**Protein abundance in human visceral adipose tissue from multi-organ donors [1-246 of 2461]**

Visceral abdominal fat was collected from brain-dead multi-organ donors with or without type 2 diabetes, and the samples are combined here. Visceral fat stores lipid and releases fatty acids into the portal circulation, and it is one of the tissues that become insulin resistant in type 2 diabetes.

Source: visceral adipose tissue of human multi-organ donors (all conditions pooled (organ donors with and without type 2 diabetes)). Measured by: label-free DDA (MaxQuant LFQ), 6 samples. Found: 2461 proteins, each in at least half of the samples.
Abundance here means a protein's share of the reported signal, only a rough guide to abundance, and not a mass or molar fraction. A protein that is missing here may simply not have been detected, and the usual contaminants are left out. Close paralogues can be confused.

* ALB | 110000 ppm
* HBB | 44000 ppm
* VIM | 31000 ppm
* HBA1 | 29000 ppm
* ACTG2 | 24000 ppm
* FLNA | 21000 ppm
* MYH11 | 20000 ppm
* SERPINA1 | 20000 ppm
* ANXA2/ANXA2P2 | 17000 ppm
* ACTG1/ACTB | 12000 ppm
* FABP4 | 12000 ppm
* APOA1 | 11000 ppm
* ADH1B | 10000 ppm
* AOC3 | 10000 ppm
* COL6A3 | 10000 ppm
* TF | 8700 ppm
* FASN | 8700 ppm
* TPM1 | 8600 ppm
* IGHG1 | 8200 ppm
* SPTAN1 | 7400 ppm
* EHD2 | 6800 ppm
* PLIN1 | 6600 ppm
* LUM | 6200 ppm
* CAV1 | 6000 ppm
* LGALS1 | 5700 ppm
* ANXA6 | 5700 ppm
* C3 | 5600 ppm
* SPTBN1 | 5600 ppm
* MYH9 | 5300 ppm
* ACTN4 | 5300 ppm
* GAPDH | 5200 ppm
* H2BC14/H2BC15/H2BC9/… | 5000 ppm
* FGA | 4900 ppm
* DCN | 4800 ppm
* A2M | 4800 ppm
* PLIN4 | 4700 ppm
* TAGLN | 4700 ppm
* AHNAK | 4500 ppm
* GPD1 | 4300 ppm
* TLN1 | 4200 ppm
* CAVIN1 | 4200 ppm
* COL1A2 | 4100 ppm
* HP | 4100 ppm
* CES1 | 4100 ppm
* COL1A1 | 4000 ppm
* VCL | 3900 ppm
* ANXA1 | 3900 ppm
* HSPB6 | 3900 ppm
* EPHX1 | 3800 ppm
* ALDOA | 3800 ppm
* TUBA1B | 3700 ppm
* FGG | 3600 ppm
* LMNA | 3600 ppm
* COL6A1 | 3400 ppm
* EEF1A1/EEF1A1P5 | 3400 ppm
* MYL6 | 3300 ppm
* PRELP | 3300 ppm
* ANXA5 | 3300 ppm
* MYO1C | 3000 ppm
* ATP5F1B | 3000 ppm
* ORM1 | 2900 ppm
* TUBB2B | 2900 ppm
* HSPG2 | 2900 ppm
* ACTN1 | 2800 ppm
* PLEC | 2700 ppm
* H2AC18/H2AC20 | 2700 ppm
* LAMA4 | 2500 ppm
* LDHA | 2400 ppm
* TPM2 | 2400 ppm
* P4HB | 2400 ppm
* NID1 | 2400 ppm
* HSP90AA1 | 2300 ppm
* IGKC | 2300 ppm
* LAMB2 | 2200 ppm
* HSPA8 | 2200 ppm
* OGN | 2200 ppm
* RTN4 | 2200 ppm
* FGB | 2200 ppm
* CYB5R3 | 2100 ppm
* CALR | 2100 ppm
* H4C1 | 2100 ppm
* COL6A2 | 2000 ppm
* HSPB1 | 2000 ppm
* F13A1 | 2000 ppm
* TTR | 2000 ppm
* ALDH1A1 | 1900 ppm
* DES | 1900 ppm
* CLTC | 1900 ppm
* ATP5F1A | 1900 ppm
* TKT | 1900 ppm
* MYL9 | 1900 ppm
* PRDX1 | 1800 ppm
* ACTA2 | 1800 ppm
* APOB | 1800 ppm
* PGK1 | 1800 ppm
* CAT | 1800 ppm
* TPI1 | 1800 ppm
* MAOA | 1700 ppm
* ACSL1 | 1700 ppm
* CRYAB | 1700 ppm
* RPS27A | 1700 ppm
* PKM | 1700 ppm
* FHL1 | 1700 ppm
* ALDH2 | 1700 ppm
* S100A9 | 1700 ppm
* HSP90B1 | 1700 ppm
* FBN1 | 1700 ppm
* PRDX6 | 1700 ppm
* APOA4 | 1600 ppm
* IGHA1 | 1600 ppm
* LAMC1 | 1600 ppm
* HSPA1B/HSPA1A | 1600 ppm
* LDHB | 1600 ppm
* YWHAE | 1600 ppm
* HPX | 1600 ppm
* SERPINA3 | 1600 ppm
* SOD1 | 1500 ppm
* CYB5A | 1500 ppm
* CP | 1500 ppm
* ENO1 | 1500 ppm
* YWHAZ | 1400 ppm
* GPI | 1400 ppm
* COL14A1 | 1400 ppm
* PDIA3 | 1400 ppm
* UGP2 | 1400 ppm
* CD36 | 1400 ppm
* GSN | 1400 ppm
* GNAI2 | 1300 ppm
* NID2 | 1300 ppm
* BGN | 1300 ppm
* DYNC1H1 | 1300 ppm
* CALD1 | 1300 ppm
* HSPA5 | 1200 ppm
* ACADVL | 1200 ppm
* HNRNPK | 1200 ppm
* GC | 1200 ppm
* HADHA | 1200 ppm
* MSN | 1100 ppm
* AKR1C2 | 1100 ppm
* AHSG | 1100 ppm
* S100A10 | 1100 ppm
* LIPE | 1100 ppm
* TNS1 | 1100 ppm
* ACO2 | 1100 ppm
* GANAB | 1100 ppm
* SELENBP1 | 1100 ppm
* FLNC | 1000 ppm
* AKAP12 | 1000 ppm
* PRDX2 | 1000 ppm
* PFN1 | 1000 ppm
* CANX | 990 ppm
* PYGB | 980 ppm
* H3-3A/H3-4 | 980 ppm
* MCAM | 970 ppm
* PGD | 960 ppm
* CFL1 | 960 ppm
* YWHAG | 960 ppm
* CA1 | 950 ppm
* FLNB | 950 ppm
* VCP | 940 ppm
* MYH2/MYH8 | 940 ppm
* FTL | 940 ppm
* HBD | 930 ppm
* ITGB1 | 930 ppm
* CSTB | 930 ppm
* CNN1 | 920 ppm
* CALM3/CALM2/CALM1 | 920 ppm
* GNB1 | 910 ppm
* HADH | 910 ppm
* CSRP1 | 900 ppm
* IGLL5/IGLC1 | 870 ppm
* FABP5 | 870 ppm
* SOD2 | 870 ppm
* HSP90AB1 | 860 ppm
* IQGAP1 | 850 ppm
* WDR1 | 840 ppm
* SLC25A4 | 830 ppm
* FTH1 | 830 ppm
* DPYSL2 | 830 ppm
* MDH1 | 830 ppm
* EEF2 | 810 ppm
* H1-4 | 810 ppm
* ESYT1 | 810 ppm
* PC | 810 ppm
* IGHG2 | 800 ppm
* CS | 780 ppm
* MYH10 | 770 ppm
* LAMB1 | 770 ppm
* ORM2 | 770 ppm
* SOD3 | 760 ppm
* PPIA | 760 ppm
* SAA1 | 750 ppm
* GDI2 | 740 ppm
* BLVRB | 740 ppm
* IGHG3 | 740 ppm
* TUBB4B | 740 ppm
* CAP1 | 730 ppm
* MYLK | 730 ppm
* CAVIN2 | 730 ppm
* APCS | 720 ppm
* CAVIN3 | 720 ppm
* CFH | 720 ppm
* HSPD1 | 700 ppm
* IDH1 | 700 ppm
* S100A8 | 700 ppm
* PARK7 | 700 ppm
* ITIH2 | 700 ppm
* CKB | 700 ppm
* TPM3 | 680 ppm
* LRG1 | 670 ppm
* PEBP1 | 670 ppm
* SERPINH1 | 650 ppm
* PRDX3 | 650 ppm
* S100A11 | 650 ppm
* SYNM | 640 ppm
* HNRNPA2B1 | 640 ppm
* HADHB | 640 ppm
* S100A4 | 630 ppm
* S100A6 | 630 ppm
* SAA4 | 620 ppm
* MDH2 | 620 ppm
* EPB41L2 | 610 ppm
* ASPN | 600 ppm
* RPN1 | 600 ppm
* FN1 | 600 ppm
* UQCRC1 | 600 ppm
* ADH5 | 590 ppm
* NME2/NME2P1 | 590 ppm
* OGDH | 590 ppm
* LRP1 | 580 ppm
* LGALS3 | 580 ppm
* RAP1B/RAP1BL | 570 ppm
* ACACB | 570 ppm
* TLN2 | 570 ppm
* PCYOX1 | 570 ppm
* TPSAB1/TPSB2 | 560 ppm
* LCP1 | 550 ppm
* UQCRC2 | 550 ppm
* CFB | 550 ppm
* PGAM1 | 540 ppm
* VAT1 | 540 ppm
* IMMT | 540 ppm
* VWF | 530 ppm
* ATL3 | 520 ppm
* RRAS | 520 ppm
* ALDH1L1 | 520 ppm

Adipocyte proteins such as FABP4, PLIN1, PLIN4, AOC3, GPD1 and FASN appear alongside caveolae components (CAV1, CAVIN1) and extracellular-matrix proteins such as collagen VI. Much of the top of the list comes from blood (albumin, hemoglobin, alpha-1-antitrypsin, immunoglobulin) and from vascular smooth muscle (MYH11, ACTG2, TAGLN), so it reflects the whole tissue and not adipocytes alone.